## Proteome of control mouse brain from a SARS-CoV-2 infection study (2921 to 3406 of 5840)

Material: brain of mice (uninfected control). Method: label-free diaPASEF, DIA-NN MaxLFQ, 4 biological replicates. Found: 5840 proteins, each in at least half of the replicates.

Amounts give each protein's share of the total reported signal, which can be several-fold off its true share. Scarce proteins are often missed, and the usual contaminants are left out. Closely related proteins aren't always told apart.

| gene | description | abundance (ppm) |
| --- | --- | --- |
| Rab24 | Ras-related protein Rab-24 | 39 |
| Arhgap5 | Rho GTPase-activating protein 5 | 39 |
| Atl2 | Atlastin-2 | 39 |
| Epha5 | Ephrin type-A receptor 5 | 39 |
| Rab9a | Ras-related protein Rab-9A | 39 |
| Dgkh | Diacylglycerol kinase eta | 39 |
| Prex1 | Phosphatidylinositol 3,4,5-trisphosphate-dependent Rac exchanger 1 protein | 39 |
| Apbb1 | Amyloid beta precursor protein binding family B member 1 | 39 |
| Golm2 | Protein GOLM2 | 39 |
| Pfdn4 | Prefoldin subunit 4 | 39 |
| Porcn | Protein-serine O-palmitoleoyltransferase porcupine | 39 |
| Cdh8 | Cadherin-8 | 39 |
| Wnk1 | Serine/threonine-protein kinase WNK1 | 39 |
| Rab4a | Ras-related protein Rab-4A | 39 |
| Nudt4 | Diphosphoinositol polyphosphate phosphohydrolase 2 | 39 |
| Get4 | Golgi to ER traffic protein 4 homolog | 39 |
| Stx18 | Syntaxin-18 | 39 |
| Ppp1r14a | Protein phosphatase 1 regulatory subunit 14A | 39 |
| Mrtfb | Myocardin-related transcription factor B | 39 |
| Tp53bp1 | TP53-binding protein 1 | 39 |
| Zbtb8os | Protein archease | 39 |
| Arvcf | Splicing regulator ARVCF | 39 |
| Coq6 | Ubiquinone biosynthesis monooxygenase COQ6, mitochondrial | 39 |
| Impdh2 | Inosine-5'-monophosphate dehydrogenase 2 | 39 |
| Hectd4 | HECT domain E3 ubiquitin protein ligase 4 | 39 |
| Igbp1 | Immunoglobulin-binding protein 1 | 39 |
| Adam10 | Disintegrin and metalloproteinase domain-containing protein 10 | 39 |
| Sec11c | Signal peptidase complex catalytic subunit SEC11C | 39 |
| Dock1 | Dedicator of cytokinesis protein 1 | 39 |
| Trim46 | Tripartite motif-containing protein 46 | 39 |
| Cab39l | Calcium-binding protein 39-like | 39 |
| Nudcd1 | NudC domain-containing protein 1 | 39 |
| Ctps1 | CTP synthase 1 | 39 |
| Utrn | Utrophin | 39 |
| Sec61b | Protein transport protein Sec61 subunit beta | 38 |
| Tax1bp1 | Tax1-binding protein 1 homolog | 38 |
| Hcfc1 | Host cell factor 1 | 38 |
| Daam2 | Disheveled-associated activator of morphogenesis 2 | 38 |
| Dhrs4 | Dehydrogenase/reductase SDR family member 4 | 38 |
| Itm2c | Integral membrane protein 2C | 38 |
| Ralgapa1 | Ral GTPase-activating protein subunit alpha-1 | 38 |
| Ggps1 | Geranylgeranyl pyrophosphate synthase | 38 |
| Snx15 | Sorting nexin-15 | 38 |
| Armc8 | Armadillo repeat-containing protein 8 | 38 |
| Dnajc19 | Mitochondrial import inner membrane translocase subunit TIM14 | 38 |
| Dhx29 | ATP-dependent RNA helicase DHX29 | 38 |
| Gmpr2 | GMP reductase 2 | 38 |
| C1qtnf4 | Complement C1q tumor necrosis factor-related protein 4 | 38 |
| Znfx1 | NFX1-type zinc finger-containing protein 1 | 38 |
| Csdc2 | Cold shock domain-containing protein C2 | 38 |
| Csk | Tyrosine-protein kinase CSK | 38 |
| Psme3 | Proteasome activator complex subunit 3 | 38 |
| Mycbp2 | E3 ubiquitin-protein ligase MYCBP2 | 38 |
| Rasal2 | RAS protein activator like 2 | 38 |
| mt-Nd2 | NADH-ubiquinone oxidoreductase chain 2 | 38 |
| Rcc2 | Protein RCC2 | 38 |
| Dhdh | Trans-1,2-dihydrobenzene-1,2-diol dehydrogenase | 38 |
| Pik3c3 | Phosphatidylinositol 3-kinase catalytic subunit type 3 | 38 |
| Clic1 | Chloride intracellular channel protein 1 | 38 |
| Mybbp1a | Myb-binding protein 1A | 38 |
| Nos1 | Nitric oxide synthase 1 | 38 |
| Cope | Coatomer subunit epsilon | 38 |
| Rps27l | Small ribosomal subunit protein eS27-like | 38 |
| Gldc | Glycine dehydrogenase (decarboxylating), mitochondrial | 38 |
| Mrps9 | Small ribosomal subunit protein uS9m | 38 |
| Sars2 | Serine--tRNA ligase, mitochondrial | 38 |
| Fam114a2 | Protein FAM114A2 | 38 |
| Rabif | Guanine nucleotide exchange factor MSS4 | 38 |
| Dazap1 | DAZ-associated protein 1 | 38 |
| Sema4a | Semaphorin-4A | 38 |
| Vps9d1 | VPS9 domain-containing protein 1 | 38 |
| Pten | Phosphatidylinositol 3,4,5-trisphosphate 3-phosphatase and dual-specificity protein phosphatase PTEN | 38 |
| Fbxo22 | F-box only protein 22 | 38 |
| Snx24 | Sorting nexin-24 | 38 |
| Evl | Ena/VASP-like protein | 38 |
| Synrg | Synergin gamma | 38 |
| Clpb | Mitochondrial disaggregase | 38 |
| Cbs | Cystathionine beta-synthase | 37 |
| Fam136a | Protein FAM136A | 37 |
| Gabrd | Gamma-aminobutyric acid receptor subunit delta | 37 |
| Mettl7a1 | Methyltransferase like 7A1 | 37 |
| Tmem167a | Protein kish-A | 37 |
| Hspg2 | Basement membrane-specific heparan sulfate proteoglycan core protein | 37 |
| P2ry12 | P2Y purinoceptor 12 | 37 |
| Napepld | N-acyl-phosphatidylethanolamine-hydrolyzing phospholipase D | 37 |
| Top2b | DNA topoisomerase 2-beta | 37 |
| Gba2 | Non-lysosomal glucosylceramidase | 37 |
| Dnajb5 | DnaJ homolog subfamily B member 5 | 37 |
| Agpat5 | 1-acyl-sn-glycerol-3-phosphate acyltransferase epsilon | 37 |
| Top1 | DNA topoisomerase 1 | 37 |
| Commd3 | COMM domain-containing protein 3 | 37 |
| Memo1 | Protein MEMO1 | 37 |
| Edc3 | Enhancer of mRNA-decapping protein 3 | 37 |
| Chd4 | Chromodomain-helicase-DNA-binding protein 4 | 37 |
| Ptprg | Receptor-type tyrosine-protein phosphatase gamma | 37 |
| Entpd2 | Ectonucleoside triphosphate diphosphohydrolase 2 | 37 |
| Cpt1a | Carnitine O-palmitoyltransferase 1, liver isoform | 37 |
| Upf2 | Regulator of nonsense transcripts 2 | 37 |
| Vps13a | Intermembrane lipid transfer protein VPS13A | 37 |
| Chmp3 | Charged multivesicular body protein 3 | 37 |
| Fam241b | Protein FAM241B | 37 |
| Sphk2 | Sphingosine kinase 2 | 37 |
| Ccdc127 | Coiled-coil domain-containing protein 127 | 37 |
| Ndufa11 | NADH dehydrogenase [ubiquinone] 1 alpha subcomplex subunit 11 | 37 |
| Pde4d | 3',5'-cyclic-AMP phosphodiesterase 4D | 37 |
| Bcap29 | B-cell receptor-associated protein 29 | 37 |
| Tex2 | Testis-expressed protein 2 | 37 |
| Kcnc3 | Voltage-gated potassium channel KCNC3 | 37 |
| Micu1 | Calcium uptake protein 1, mitochondrial | 37 |
| Mtap | S-methyl-5'-thioadenosine phosphorylase | 37 |
| Cdc5l | Cell division cycle 5-like protein | 37 |
| Serpinb9 | Leukocyte elastase inhibitor | 37 |
| Itgb8 | Integrin beta-8 | 37 |
| Sntb2 | Beta-2-syntrophin | 36 |
| Ptprj | Receptor-type tyrosine-protein phosphatase eta | 36 |
| Anln | Anillin | 36 |
| Sytl2 | Synaptotagmin-like protein 2 | 36 |
| Bcas3 | BCAS3 microtubule associated cell migration factor | 36 |
| Dcaf7 | DDB1- and CUL4-associated factor 7 | 36 |
| Pkn3 | Serine/threonine-protein kinase N3 | 36 |
| Sorbs1 | Sorbin and SH3 domain-containing protein 1 | 36 |
| Myo5c | Myosin VC | 36 |
| Pi4k2a | Phosphatidylinositol 4-kinase type 2-alpha | 36 |
| Prpsap1 | Phosphoribosyl pyrophosphate synthase-associated protein 1 | 36 |
| Neo1 | Neogenin | 36 |
| Plcg1 | 1-phosphatidylinositol 4,5-bisphosphate phosphodiesterase gamma-1 | 36 |
| Son | Protein SON | 36 |
| Aars2 | Alanine--tRNA ligase, mitochondrial | 36 |
| Prpf3 | U4/U6 small nuclear ribonucleoprotein Prp3 | 36 |
| C2cd4c | C2 calcium-dependent domain-containing protein 4C | 36 |
| Acp6 | Lysophosphatidic acid phosphatase type 6 | 36 |
| Crat | Carnitine O-acetyltransferase | 36 |
| Ubxn7 | UBX domain-containing protein 7 | 36 |
| Pnma8b | PNMA family member 8B | 36 |
| Abcb1a | ATP-dependent translocase ABCB1 | 36 |
| Rasgrf1 | Ras-specific guanine nucleotide-releasing factor 1 | 36 |
| Plxnd1 | Plexin-D1 | 36 |
| Prune2 | Protein prune homolog 2 | 36 |
| Hsdl2 | Hydroxysteroid dehydrogenase-like protein 2 | 36 |
| Scfd2 | Sec1 family domain-containing protein 2 | 36 |
| Tceal3 | Transcription elongation factor A protein-like 3 | 36 |
| Ankrd29 | Ankyrin repeat domain 29 | 36 |
| Lrrc73 | Gm88 protein | 36 |
| Rnf126 | E3 ubiquitin-protein ligase RNF126 | 36 |
| Uvrag | UV radiation resistance-associated protein | 36 |
| Bnip3 | BCL2/adenovirus E1B 19 kDa protein-interacting protein 3 | 36 |
| Ppp6r1 | Serine/threonine-protein phosphatase 6 regulatory subunit 1 | 36 |
| Gnpda1 | Glucosamine-6-phosphate deaminase 1 | 36 |
| Strip1 | Striatin-interacting protein 1 | 36 |
| Agpat1 | 1-acyl-sn-glycerol-3-phosphate acyltransferase alpha | 36 |
| Acbd3 | Golgi resident protein GCP60 | 36 |
| Dmwd | Dystrophia myotonica WD repeat-containing protein | 36 |
| Acot2 | Acyl-coenzyme A thioesterase 2, mitochondrial | 36 |
| Spart | Spartin | 36 |
| Ube3c | Ubiquitin-protein ligase E3C | 36 |
| Tubgcp3 | Gamma-tubulin complex component 3 | 36 |
| Uckl1 | Uridine-cytidine kinase-like 1 | 36 |
| Lpcat4 | Lysophospholipid acyltransferase LPCAT4 | 36 |
| Sdf2 | Stromal cell-derived factor 2 | 36 |
| Scg3 | Secretogranin-3 | 36 |
| Hectd1 | E3 ubiquitin-protein ligase HECTD1 | 36 |
| Map7d2 | MAP7 domain-containing protein 2 | 36 |
| Srsf4 | Serine/arginine-rich splicing factor 4 | 36 |
| Rpl36 | Large ribosomal subunit protein eL36 | 36 |
| Chchd2 | Coiled-coil-helix-coiled-coil-helix domain-containing protein 2 | 36 |
| Folh1 | Glutamate carboxypeptidase 2 | 35 |
| Rin1 | Ras and Rab interactor 1 | 35 |
| Hmgb2 | High mobility group protein B2 | 35 |
| Tacc1 | Transforming acidic coiled-coil-containing protein 1 | 35 |
| Ubfd1 | Ubiquitin domain-containing protein UBFD1 | 35 |
| Ndufaf2 | NADH dehydrogenase [ubiquinone] 1 alpha subcomplex assembly factor 2 | 35 |
| Ttpal | Alpha-tocopherol transfer protein-like | 35 |
| Sltm | SAFB-like transcription modulator | 35 |
| Reep1 | Receptor expression-enhancing protein 1 | 35 |
| Gtf2i | General transcription factor II-I | 35 |
| Ranbp3 | Ran-binding protein 3 | 35 |
| Magi1 | Membrane-associated guanylate kinase, WW and PDZ domain-containing protein 1 | 35 |
| Cacnb4 | Voltage-dependent L-type calcium channel subunit beta-4 | 35 |
| Sv2c | Synaptic vesicle glycoprotein 2C | 35 |
| Emc2 | ER membrane protein complex subunit 2 | 35 |
| Faf1 | FAS-associated factor 1 | 35 |
| Lamtor1 | Ragulator complex protein LAMTOR1 | 35 |
| Dgke | Diacylglycerol kinase epsilon | 35 |
| Castor2 | Cytosolic arginine sensor for mTORC1 subunit 2 | 35 |
| Ist1 | IST1 homolog | 35 |
| Tmem201 | Transmembrane protein 201 | 35 |
| Dkc1 | H/ACA ribonucleoprotein complex subunit DKC1 | 35 |
| Setd3 | Actin-histidine N-methyltransferase | 35 |
| Kpna1 | Importin subunit alpha-5 | 35 |
| Slc4a3 | Anion exchange protein 3 | 35 |
| Srpra | Signal recognition particle receptor subunit alpha | 35 |
| Abhd11 | sn-1-specific diacylglycerol lipase ABHD11 | 35 |
| Ufc1 | Ubiquitin-fold modifier-conjugating enzyme 1 | 35 |
| Fnbp1l | Formin-binding protein 1-like | 35 |
| Slc16a1 | Monocarboxylate transporter 1 | 35 |
| Mrps10 | Small ribosomal subunit protein uS10m | 35 |
| Eif5b | Eukaryotic translation initiation factor 5B | 35 |
| Ttc39b | Tetratricopeptide repeat protein 39B | 35 |
| Arfgap2 | ADP-ribosylation factor GTPase-activating protein 2 | 35 |
| Slc2a13 | Proton myo-inositol cotransporter | 35 |
| Adck1 | AarF domain-containing protein kinase 1 | 35 |
| Ces1c | Carboxylesterase 1C | 35 |
| Gstk1 | Glutathione S-transferase kappa 1 | 35 |
| Tbc1d10a | TBC1 domain family member 10A | 35 |
| Pla2g15 | Lysosomal phospholipase A and acyltransferase | 35 |
| Ryr3/Ryr2 | Ryanodine receptor 3 | 35 |
| Kyat1 | Kynurenine--oxoglutarate transaminase 1 | 35 |
| Amigo1 | Amphoterin-induced protein 1 | 35 |
| Tspyl4 | Testis-specific Y-encoded-like protein 4 | 35 |
| Ntng1 | Netrin-G1 | 35 |
| Tsc22d1 | TSC22 domain family protein 1 | 35 |
| Nid1 | Nidogen-1 | 35 |
| Iqgap2 | Ras GTPase-activating-like protein IQGAP2 | 35 |
| Eml2 | Echinoderm microtubule-associated protein-like 2 | 35 |
| Rapgefl1 | Rap guanine nucleotide exchange factor-like 1 | 35 |
| Clvs2 | Clavesin-2 | 35 |
| Fto | Alpha-ketoglutarate-dependent dioxygenase FTO | 35 |
| Gpc5 | Glypican-5 | 35 |
| Dtna | Dystrobrevin alpha | 35 |
| Ptprn2 | Receptor-type tyrosine-protein phosphatase N2 | 35 |
| Cc2d1a | Coiled-coil and C2 domain-containing protein 1A | 35 |
| Ecpas | Proteasome adapter and scaffold protein ECM29 | 35 |
| Ppp2r2c | Serine/threonine-protein phosphatase 2A 55 kDa regulatory subunit B gamma isoform | 35 |
| Usp47 | Ubiquitin carboxyl-terminal hydrolase 47 | 35 |
| Pcdhgc3 | Protocadherin gamma C3 | 35 |
| Crtac1 | Cartilage acidic protein 1 | 34 |
| Slc25a36 | Solute carrier family 25 member 36 | 34 |
| Spata2l | Spermatogenesis-associated protein 2-like protein | 34 |
| Tor1aip1 | Torsin-1A-interacting protein 1 | 34 |
| Ksr2 | Kinase suppressor of Ras 2 | 34 |
| Exoc6 | Exocyst complex component 6 | 34 |
| Fam234b | Protein FAM234B | 34 |
| Lzts1 | Leucine zipper putative tumor suppressor 1 | 34 |
| Cuedc2 | CUE domain-containing protein 2 | 34 |
| Mapk9 | Mitogen-activated protein kinase 9 | 34 |
| Sestd1 | SEC14 domain and spectrin repeat-containing protein 1 | 34 |
| Elmo1 | Engulfment and cell motility protein 1 | 34 |
| Nop56 | Nucleolar protein 56 | 34 |
| Bcr | Breakpoint cluster region protein | 34 |
| Eif2b5 | Translation initiation factor eIF2B subunit epsilon | 34 |
| Plcxd3 | PI-PLC X domain-containing protein 3 | 34 |
| Miga2 | Mitoguardin 2 | 34 |
| Glyr1 | Cytokine-like nuclear factor N-PAC | 34 |
| Kif3b | Kinesin-like protein KIF3B | 34 |
| Dnal4 | Dynein axonemal light chain 4 | 34 |
| Actl6b | Actin-like protein 6B | 34 |
| Ttc1 | Tetratricopeptide repeat protein 1 | 34 |
| Fhip1b | FHF complex subunit HOOK-interacting protein 1B | 34 |
| Prpf6 | Pre-mRNA-processing factor 6 | 34 |
| Vwa8 | von Willebrand factor A domain-containing protein 8 | 34 |
| Adrm1 | Proteasomal ubiquitin receptor ADRM1 | 34 |
| Surf4 | Surfeit locus protein 4 | 34 |
| Ric8a | Chaperone Ric-8A | 34 |
| Ogfr | Opioid growth factor receptor | 34 |
| Dhrs7 | Dehydrogenase/reductase SDR family member 7 | 34 |
| Pde4b | Phosphodiesterase | 34 |
| Hint3 | Adenosine 5'-monophosphoramidase HINT3 | 34 |
| Sh3bgrl2 | SH3 domain-binding glutamic acid-rich-like protein 2 | 34 |
| Ppp1r2 | Protein phosphatase inhibitor 2 | 34 |
| Pacsin3 | Protein kinase C and casein kinase II substrate protein 3 | 34 |
| Srp54 | Signal recognition particle subunit SRP54 | 34 |
| Cystm1 | Cysteine-rich and transmembrane domain-containing protein 1 | 34 |
| Uqcc2 | Ubiquinol-cytochrome c reductase complex assembly factor 2 | 34 |
| Hspb1 | Heat shock protein beta-1 | 34 |
| Lztfl1 | Leucine zipper transcription factor-like protein 1 | 34 |
| Slc13a5 | Na(+)/citrate cotransporter | 34 |
| Purg | Purine-rich element-binding protein gamma | 34 |
| Itpr3 | Inositol 1,4,5-trisphosphate-gated calcium channel ITPR3 | 34 |
| Mix23 | Protein MIX23 | 34 |
| Smim20 | Small integral membrane protein 20 | 34 |
| Lamc1 | Laminin subunit gamma-1 | 34 |
| Reps1 | RalBP1-associated Eps domain-containing protein 1 | 34 |
| Wrnip1 | ATPase WRNIP1 | 34 |
| Smpd1 | Sphingomyelin phosphodiesterase | 34 |
| Apoa4 | Apolipoprotein A-IV | 34 |
| Map3k5 | Mitogen-activated protein kinase kinase kinase 5 | 34 |
| Tmx1 | Thioredoxin-related transmembrane protein 1 | 34 |
| Atxn2 | Ataxin-2 | 34 |
| Dpp9 | Dipeptidyl peptidase 9 | 34 |
| Cmip | C-Maf-inducing protein | 34 |
| Ncstn | Nicastrin | 33 |
| Smdt1 | Essential MCU regulator, mitochondrial | 33 |
| Hdac4 | Histone deacetylase 4 | 33 |
| Susd2 | Sushi domain-containing protein 2 | 33 |
| Fez1 | Fasciculation and elongation protein zeta-1 | 33 |
| Fn3k | Fructosamine-3-kinase | 33 |
| Edc4 | Enhancer of mRNA-decapping protein 4 | 33 |
| Trrap | Transformation/transcription domain-associated protein | 33 |
| Nlgn1 | Neuroligin-1 | 33 |
| Ipo4 | Importin-4 | 33 |
| Dcun1d2 | DCN1-like protein 2 | 33 |
| Ahsg | Alpha-2-HS-glycoprotein | 33 |
| Usp8 | Ubiquitin carboxyl-terminal hydrolase 8 | 33 |
| Clptm1 | Putative lipid scramblase CLPTM1 | 33 |
| Rras | Ras-related protein R-Ras | 33 |
| Bud31 | Protein BUD31 homolog | 33 |
| Sbds | Ribosome maturation protein SBDS | 33 |
| Chid1 | Chitinase domain-containing protein 1 | 33 |
| Cul4b | Cullin-4B | 33 |
| Erh | Enhancer of rudimentary homolog | 33 |
| Ccdc93 | Coiled-coil domain-containing protein 93 | 33 |
| Olfm3 | Noelin-3 | 33 |
| Nsmf | NMDA receptor synaptonuclear signaling and neuronal migration factor | 33 |
| Polr2a | DNA-directed RNA polymerase II subunit RPB1 | 33 |
| Cr1l | Complement component receptor 1-like protein | 33 |
| Tbc1d10b | TBC1 domain family member 10B | 33 |
| Ubr1 | E3 ubiquitin-protein ligase UBR1 | 33 |
| Cpsf6 | Cleavage and polyadenylation specificity factor subunit 6 | 33 |
| Mrpl19 | Large ribosomal subunit protein bL19m | 33 |
| Itga6 | Integrin alpha-6 | 33 |
| Lgi2 | Leucine-rich repeat LGI family member 2 | 33 |
| Retreg2 | Reticulophagy regulator 2 | 33 |
| Pklr | Pyruvate kinase PKLR | 33 |
| Ppip5k1 | Inositol hexakisphosphate and diphosphoinositol-pentakisphosphate kinase 1 | 33 |
| Lactb2 | Endoribonuclease LACTB2 | 33 |
| Dock4 | Dedicator of cytokinesis protein 4 | 33 |
| Wdr44 | WD repeat-containing protein 44 | 33 |
| Stk38l | Serine/threonine-protein kinase 38-like | 33 |
| Rab30 | Ras-related protein Rab-30 | 33 |
| Ehd4 | EH domain-containing protein 4 | 33 |
| Fxr1 | RNA-binding protein FXR1 | 33 |
| Ap1s2 | AP-1 complex subunit sigma-2 | 33 |
| Luc7l3 | Luc7-like protein 3 | 33 |
| Poglut1 | Protein O-glucosyltransferase 1 | 33 |
| Ubr3 | E3 ubiquitin-protein ligase UBR3 | 33 |
| Pcnp | PEST proteolytic signal-containing nuclear protein | 33 |
| Lzts3 | Leucine zipper putative tumor suppressor 3 | 33 |
| Prkag1 | 5'-AMP-activated protein kinase subunit gamma-1 | 33 |
| Rgs14 | Regulator of G-protein signaling 14 | 33 |
| Camsap1 | Calmodulin-regulated spectrin-associated protein 1 | 33 |
| Slc22a23 | Solute carrier family 22 member 23 | 33 |
| Cpm | Carboxypeptidase M | 33 |
| Eef1akmt2 | EEF1A lysine methyltransferase 2 | 33 |
| Iqcb1 | IQ calmodulin-binding motif-containing protein 1 | 33 |
| Ddhd2 | Triacylglycerol hydrolase DDHD2 | 33 |
| Uchl5 | Ubiquitin carboxyl-terminal hydrolase isozyme L5 | 33 |
| Pde4a | 3',5'-cyclic-AMP phosphodiesterase 4A | 33 |
| Fsd1l | FSD1-like protein | 33 |
| Lama2 | Laminin subunit alpha-2 | 33 |
| Mb21d2 | Nucleotidyltransferase MB21D2 | 32 |
| Sco2 | Protein SCO2 homolog, mitochondrial | 32 |
| Washc4 | WASH complex subunit 4 | 32 |
| Ankh | Mineralization regulator ANKH | 32 |
| Prkab1 | 5'-AMP-activated protein kinase subunit beta-1 | 32 |
| Lrrc75a | Leucine-rich repeat-containing protein 75A | 32 |
| Pnn | Pinin | 32 |
| Elmod1 | ELMO domain-containing protein 1 | 32 |
| Myo1b | Unconventional myosin-Ib | 32 |
| Rimoc1 | RAB7A-interacting MON1-CCZ1 complex subunit 1 | 32 |
| Rragb/Rraga | Ras-related GTP-binding protein B | 32 |
| Shc3 | SHC-transforming protein 3 | 32 |
| Akap10 | A-kinase anchor protein 10, mitochondrial | 32 |
| Gid8 | Glucose-induced degradation protein 8 homolog | 32 |
| Seh1l | Nucleoporin SEH1 | 32 |
| Tgm2 | Protein-glutamine gamma-glutamyltransferase 2 | 32 |
| Custos | Protein CUSTOS | 32 |
| Metap1 | Methionine aminopeptidase 1 | 32 |
| Cdc23 | Cell division cycle protein 23 homolog | 32 |
| Celsr3 | Cadherin EGF LAG seven-pass G-type receptor 3 | 32 |
| Anp32e | Acidic leucine-rich nuclear phosphoprotein 32 family member E | 32 |
| Ythdf3 | YTH domain-containing family protein 3 | 32 |
| Gtpbp1 | GTP-binding protein 1 | 32 |
| Nup93 | Nuclear pore complex protein Nup93 | 32 |
| Fhip2a | FHF complex subunit HOOK interacting protein 2A | 32 |
| Srp72 | Signal recognition particle subunit SRP72 | 32 |
| Asap2 | Arf-GAP with SH3 domain, ANK repeat and PH domain-containing protein 2 | 32 |
| Magoh/Magohb | Protein mago nashi homolog | 32 |
| Ap3s1 | AP-3 complex subunit sigma-1 | 32 |
| Rbm12 | RNA-binding protein 12 | 32 |
| Stk11 | Serine/threonine-protein kinase STK11 | 32 |
| Mug1 | Murinoglobulin-1 | 32 |
| Rnf146 | E3 ubiquitin-protein ligase RNF146 | 32 |
| Bag5 | BAG family molecular chaperone regulator 5 | 32 |
| Cdc42ep1 | Cdc42 effector protein 1 | 32 |
| Cdk5r1 | Cyclin-dependent kinase 5 activator 1 | 32 |
| Apeh | Acylamino-acid-releasing enzyme | 32 |
| Iah1 | Isoamyl acetate-hydrolyzing esterase 1 homolog | 32 |
| Hectd3 | E3 ubiquitin-protein ligase HECTD3 | 32 |
| Hccs | Holocytochrome c-type synthase | 32 |
| Nudt9 | ADP-ribose pyrophosphatase, mitochondrial | 32 |
| Aifm3 | Apoptosis-inducing factor 3 | 32 |
| Nrbp2 | Nuclear receptor-binding protein 2 | 32 |
| Kcnip4 | Kv channel-interacting protein 4 | 32 |
| Cog5 | Conserved oligomeric Golgi complex subunit 5 | 32 |
| Skic8 | Superkiller complex protein 8 | 32 |
| Grm4 | Metabotropic glutamate receptor 4 | 32 |
| Vps4b | Vacuolar protein sorting-associated protein 4B | 32 |
| Cdc42bpa | Serine/threonine-protein kinase MRCK alpha | 32 |
| Idi1 | Isopentenyl-diphosphate Delta-isomerase 1 | 32 |
| Ccdc25 | Coiled-coil domain-containing protein 25 | 32 |
| Npl | N-acetylneuraminate lyase | 32 |
| Ppat | Amidophosphoribosyltransferase | 32 |
| Apool | MICOS complex subunit Mic27 | 32 |
| Pycr2 | Pyrroline-5-carboxylate reductase 2 | 32 |
| Celf1 | CUGBP Elav-like family member 1 | 32 |
| Epn2 | Epsin-2 | 32 |
| Nudt16l1 | Tudor-interacting repair regulator protein | 32 |
| Galk1 | Galactokinase | 32 |
| Smug1 | Single-strand selective monofunctional uracil DNA glycosylase | 32 |
| Prkaa2 | 5'-AMP-activated protein kinase catalytic subunit alpha-2 | 32 |
| Aamdc | Mth938 domain-containing protein | 32 |
| Ints3 | Integrator complex subunit 3 | 32 |
| Tbc1d19 | TBC1 domain family, member 19 | 31 |
| Bcs1l | Mitochondrial chaperone BCS1 | 31 |
| RtcA | RNA 3'-terminal phosphate cyclase | 31 |
| Mri1 | Methylthioribose-1-phosphate isomerase | 31 |
| Ptdss1 | Phosphatidylserine synthase 1 | 31 |
| Thsd7a | Thrombospondin type-1 domain-containing protein 7A | 31 |
| Mb | Myoglobin | 31 |
| Ppp1r16a | Protein phosphatase 1 regulatory subunit 16A | 31 |
| Myo1c | Unconventional myosin-Ic | 31 |
| Poldip2 | Polymerase delta-interacting protein 2 | 31 |
| Ppox | Protoporphyrinogen oxidase | 31 |
| Pdzd11 | PDZ domain-containing protein 11 | 31 |
| Robo2 | Roundabout homolog 2 | 31 |
| Adgra1 | Adhesion G protein-coupled receptor A1 | 31 |
| Rell2 | RELT-like protein 2 | 31 |
| Isca1 | Iron-sulfur cluster assembly 1 homolog, mitochondrial | 31 |
| Kmt2a | Histone-lysine N-methyltransferase 2A | 31 |
| Mtmr7 | Phosphatidylinositol-3-phosphate phosphatase MTMR7 | 31 |
| Xrn1 | 5'-3' exoribonuclease 1 | 31 |
| Abhd10 | Palmitoyl-protein thioesterase ABHD10, mitochondrial | 31 |
| 2410002F23Rik | RIKEN cDNA 2410002F23 gene | 31 |
| Plcb4 | 1-phosphatidylinositol 4,5-bisphosphate phosphodiesterase | 31 |
| Dhrs7b | Dehydrogenase/reductase SDR family member 7B | 31 |
| Lrrc40 | Leucine-rich repeat-containing protein 40 | 31 |
| Flna | Filamin-A | 31 |
| Chn1 | N-chimaerin | 31 |
| Gar1 | H/ACA ribonucleoprotein complex subunit 1 | 31 |
| Plcl1 | Inactive phospholipase C-like protein 1 | 31 |
| Aarsd1 | Alanyl-tRNA editing protein Aarsd1 | 31 |
| Rpl22l1 | Ribosomal protein eL22-like 1 | 31 |
| Msi2 | RNA-binding protein Musashi homolog 2 | 31 |
| Ago3/Ago2/Ago1 | Protein argonaute-3 | 31 |
| Naga | Alpha-N-acetylgalactosaminidase | 31 |
| Tsfm | Elongation factor Ts, mitochondrial | 31 |
| Sh2d5 | SH2 domain-containing protein 5 | 31 |
| Adpgk | ADP-dependent glucokinase | 31 |
| Ublcp1 | Ubiquitin-like domain-containing CTD phosphatase 1 | 31 |
| Mvp | Major vault protein | 31 |
| Lars2 | Probable leucine--tRNA ligase, mitochondrial | 31 |
| Dhcr7 | 7-dehydrocholesterol reductase | 31 |
| Tagln2 | Transgelin-2 | 31 |
| Mrs2 | Magnesium transporter MRS2 homolog, mitochondrial | 31 |
| Clns1a | Methylosome subunit pICln | 31 |
| Gpc4 | Glypican-4 | 31 |
| Maip1 | m-AAA protease-interacting protein 1, mitochondrial | 31 |
| P33monox | Putative monooxygenase p33MONOX | 31 |
| Acsf3 | Malonate--CoA ligase ACSF3, mitochondrial | 30 |
| Tusc3 | Dolichyl-diphosphooligosaccharide--protein glycosyltransferase subunit TUSC3 | 30 |
| Slc7a11 | Cystine/glutamate transporter | 30 |
| Csmd2 | CUB and Sushi multiple domains 2 | 30 |
| Rraga | Ras-related GTP-binding protein A | 30 |
| Cisd3 | CDGSH iron-sulfur domain-containing protein 3, mitochondrial | 30 |
| Gria4 | Glutamate receptor 4 | 30 |
| Clptm1l | Lipid scramblase CLPTM1L | 30 |
| Tbcel | Tubulin-specific chaperone cofactor E-like protein | 30 |
| Bpnt2 | Golgi-resident adenosine 3',5'-bisphosphate 3'-phosphatase | 30 |
| Emc8 | ER membrane protein complex subunit 8 | 30 |
| Ube4b | Ubiquitin conjugation factor E4 B | 30 |
| Limch1 | LIM and calponin homology domains-containing protein 1 | 30 |
| Rabgef1 | Rab5 GDP/GTP exchange factor | 30 |
| Naa10 | N-alpha-acetyltransferase 10 | 30 |
| Abraxas2 | BRISC complex subunit Abraxas 2 | 30 |
| Supv3l1 | ATP-dependent RNA helicase SUPV3L1, mitochondrial | 30 |
| Dtd2 | D-aminoacyl-tRNA deacylase 2 | 30 |
| Usp24 | Ubiquitin carboxyl-terminal hydrolase 24 | 30 |
| Gmds | GDP-mannose 4,6 dehydratase | 30 |
| Tsnax | Translin-associated protein X | 30 |
| Zranb2 | Zinc finger Ran-binding domain-containing protein 2 | 30 |
| Acads | Short-chain specific acyl-CoA dehydrogenase, mitochondrial | 30 |
| Hddc2 | 5'-deoxynucleotidase HDDC2 | 30 |
| Hdac6 | Protein deacetylase HDAC6 | 30 |
| Bcl11a | BCL11 transcription factor A | 30 |
| Elp2 | Elongator complex protein 2 | 30 |
| As3mt | Arsenite methyltransferase | 30 |
| Csnk1e | Casein kinase I isoform epsilon | 30 |
| Kng1 | Kininogen-1 | 30 |
| Fuom | Fucose mutarotase | 30 |
| Fdxr | NADPH:adrenodoxin oxidoreductase, mitochondrial | 30 |
| Nwd2 | NACHT and WD repeat domain-containing protein 2 | 30 |
| Naaa | N-acylethanolamine-hydrolyzing acid amidase | 30 |
| Slc1a1 | Excitatory amino acid transporter 3 | 30 |
| Tbc1d22a | TBC1 domain family member 22A | 30 |
| Olfm2 | Noelin-2 | 30 |
| Ralbp1 | RalA-binding protein 1 | 30 |